# Glycerol-3-phosphate dehydrogenase [NAD(+)] 1 (GPD1), Saccharomyces cerevisiae

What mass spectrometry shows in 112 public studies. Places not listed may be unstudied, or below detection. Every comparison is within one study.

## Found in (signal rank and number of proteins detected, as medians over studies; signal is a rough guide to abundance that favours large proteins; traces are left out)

• meiotic cells [no. 78 of 2600 (1 study)]
• yeast bread (Triticum aestivum with Saccharomyces cerevisiae) [no. 160 of 1400 (1 study)]
• cultured cells [no. 260 of 2800 (95 studies, middle half 200 to 410)]
• colonies [no. 290 of 2500 (1 study)]

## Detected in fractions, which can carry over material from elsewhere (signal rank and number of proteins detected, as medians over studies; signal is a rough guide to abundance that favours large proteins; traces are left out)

• cultured cells, soluble fraction [no. 230 of 2200 (4 studies, 210 to 310)]
• cultured cells, vacuoles [no. 260 of 2000 (1 study)]
• cultured cells, pellet fraction (high molecular weight complexes) [no. 170 of 830 (1 study)]
• cultured cells, mitochondria [no. 380 of 3000 (3 studies, 300 to 640)]
• cultured cells, cytosol [no. 420 of 2600 (1 study)]
• cultured cells, 12,000 g pellet [no. 570 of 3600 (1 study)]
• cultured cells, nucleus [no. 560 of 3300 (1 study)]
• cultured cells, 24,000 g pellet [no. 610 of 3400 (1 study)]
• cultured cells, insoluble fraction [no. 650 of 3000 (2 studies, 480 to 820)]
• cultured cells, 1,000 g pellet [no. 800 of 3900 (1 study)]
• cultured cells, 3,000 g pellet [no. 820 of 3900 (1 study)]
• cultured cells, 6,000 g pellet [no. 870 of 4000 (1 study)]
• cultured cells, chromatin [no. 940 of 4300 (2 studies, 670 to 1200)]

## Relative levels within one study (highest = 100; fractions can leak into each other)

• fractions of cultured cells: whole 100, carbonate-washed membranes 31, ER membranes, Rtn1 immunoisolation 30, crude membranes 29
• fractions of cultured cells: 50 kDa filter retentate 100, 30 kDa filter retentate 67, 100 kDa filter retentate 7
• fractions of cultured cells: cytosol 100, 3,000 g pellet 65, 12,000 g pellet 64, 1,000 g pellet 60, down to 78,000 g pellet 10

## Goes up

• wild-type Saccharomyces cerevisiae cells grown in SCD medium; tunicamycin (4 h) vs untreated: 5.2x (n=4)
• wild-type Saccharomyces cerevisiae cells grown in SCD medium; tunicamycin (2 h) vs untreated: 1.9x (n=4)
• wild-type Saccharomyces cerevisiae cells grown in SCD medium; rpn4 deletion vs wild type, both untreated: 1.6x (n=4)
• wild-type Saccharomyces cerevisiae cells grown in SCD medium; tunicamycin (4 h) vs untreated, in rpn4 deletion cells: 2.4x (n=4)
• Saccharomyces cerevisiae cultures (total lysate); 37 °C for 30 min vs 25 °C: 1.7x (n=3)
• Saccharomyces cerevisiae cultures (total lysate); 42 °C for 30 min vs 25 °C: 1.6x (n=3)
• soluble fraction of Saccharomyces cerevisiae cultures; 37 °C for 30 min vs 25 °C: 2.1x (n=6)
• soluble fraction of Saccharomyces cerevisiae cultures; 42 °C for 30 min vs 25 °C: 1.8x (n=6); this study has 2 more such comparisons
• Saccharomyces cerevisiae chemostat cultures at dilution rate 0.2 per hour; nitrogen limitation (C/N 50) vs carbon limitation: 1.8x (n=2)
• Saccharomyces cerevisiae chemostat cultures at dilution rate 0.2 per hour; nitrogen limitation (C/N 115) vs carbon limitation: 2.2x (n=2)
• Saccharomyces cerevisiae cells in culture, treated with bortezomib; heat stress 37 °C for 30 min vs 25 °C, both with bortezomib: 2.2x (n=3)
• Saccharomyces cerevisiae cells; 42 °C for 60 min vs 25 °C, wild type: 2.5x (n=3)
• Saccharomyces cerevisiae cells; 37 °C for 60 min vs 25 °C, wild type: 2.1x (n=2)
• Saccharomyces cerevisiae cells; 42 °C for 60 min vs 25 °C, Hsf1-depleted Msn2/4-deleted cells: 1.5x (n=3)
• Saccharomyces cerevisiae cells; 37 °C for 60 min vs 25 °C, Hsf1-depleted Msn2/4-deleted cells: 2.1x (n=3)
• formaldehyde cross-linked total lysate (low-speed clarified) of Saccharomyces cerevisiae cells expressing Myc-tagged Tpk3; heat stress (39 C) vs unstressed: 1.6x (n=3)
• high-speed sedimentation fractions of cross-linked lysate of Saccharomyces cerevisiae cells expressing Myc-tagged Tpk3; heat stress (39 C) vs unstressed, supernatant fraction: 1.8x (n=3)
• clarified lysate of Saccharomyces cerevisiae BY4742 cells from log-phase culture; desiccated and rehydrated soluble fraction vs total lysate: 1.7x (n=3)
• whole-cell homogenate of Saccharomyces cerevisiae (strain SSY122) cells grown in SCD medium; 8 mM DTT (2 h) vs untreated: 2.2x (n=3)
• whole-cell homogenate of Saccharomyces cerevisiae (strain SSY122) cells grown in SCD medium; 2 ug/ml tunicamycin (3 h) vs untreated: 2.7x (n=3)
• Saccharomyces cerevisiae cells; ethanol vs glucose as carbon source, wild type: 1.6x (n=4)
• mitochondria isolated from Saccharomyces cerevisiae YPH499 cells; 37 °C vs 23 °C in wild type: 2.5x (n=4)

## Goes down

• Saccharomyces cerevisiae P1 strain colonies grown 4 days on GMA medium; psr1 psr2 double deletion vs wild type: 1.7x (n=3)
• Saccharomyces cerevisiae cells; Hsf1 depletion with Msn2/Msn4 deletion vs wild type, at 42 °C for 60 min: 1.8x (n=3)
• Saccharomyces cerevisiae anchor-away strain cells; Hsf1 depletion with Msn2/Msn4 deletion vs control strain, at 42 °C for 30 min: 1.7x (n=3)

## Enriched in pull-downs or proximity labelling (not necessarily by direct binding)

• IgG-Sepharose affinity purifications from oleate-grown Saccharomyces cerevisiae cells; Pex18-TPA pull-down vs untagged control pull-down: 29x (n=3)
• streptavidin pull-downs of biotinylated proteins from isolated mitochondria of Saccharomyces cerevisiae; intermembrane space APEX vs no APEX, wild type: 2.5x (n=4)

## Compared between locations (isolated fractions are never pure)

• Saccharomyces cerevisiae cells expressing Elo3 bait grown in SCD complete medium; Elo3-isolated ER membranes vs whole cell lysate: 3x lower (n=3)
• Saccharomyces cerevisiae cells expressing Rtn1 bait grown in SCD complete medium; Rtn1-isolated ER membranes vs whole cell lysate: 2.4x lower (n=3)

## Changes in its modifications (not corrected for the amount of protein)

• S12 phosphorylation (Q00055): Saccharomyces cerevisiae cells grown in SD medium; 8 days of starvation vs exponential growth, both untreated: 3.2x higher (n=3)
• S23 phosphorylation (Q00055): Saccharomyces cerevisiae BY4741 cells; starvation vs exponential growth: 11x lower (n=2)
• S24 phosphorylation (Q00055): Saccharomyces cerevisiae cells grown in synthetic dextrose complete medium; rapamycin for 1 h vs untreated, in npr1 deletion cells: 1.8x higher (n=3)
• S24 phosphorylation (Q00055): Saccharomyces cerevisiae cells grown in SD medium; 8 days of starvation vs exponential growth, both untreated: 4.5x lower (n=3)
• S24 phosphorylation (Q00055): Saccharomyces cerevisiae wild-type cells grown in synthetic dextrose complete medium; nitrogen starvation vs exponential growth, wild type: 1.5x higher (n=6)
• S24 phosphorylation (Q00055): Saccharomyces cerevisiae BY4741 cells; starvation vs exponential growth: 2.3x lower (n=2)
• S27 phosphorylation (Q00055): Saccharomyces cerevisiae cells grown in synthetic dextrose complete medium; rapamycin for 1 h vs untreated, in npr1 deletion cells: 2.1x higher (n=3)
• S27 phosphorylation (Q00055): Saccharomyces cerevisiae cells grown in SD medium; 8 days of starvation vs exponential growth, both untreated: 4.5x lower (n=3)
• S27 phosphorylation (Q00055): Saccharomyces cerevisiae wild-type cells grown in synthetic dextrose complete medium; nitrogen starvation vs exponential growth, wild type: 1.7x higher (n=6)
• S27 phosphorylation (Q00055): Saccharomyces cerevisiae BY4741 cells; starvation vs exponential growth: 9.9x lower (n=2)
• T11 phosphorylation (Q00055): Saccharomyces cerevisiae cells grown in SD medium; 8 days of starvation vs exponential growth, both untreated: 12x higher (n=3)
• T11 phosphorylation (Q00055): Saccharomyces cerevisiae wild-type cells grown in synthetic dextrose complete medium; nitrogen starvation vs exponential growth, wild type: 1.8x lower (n=6)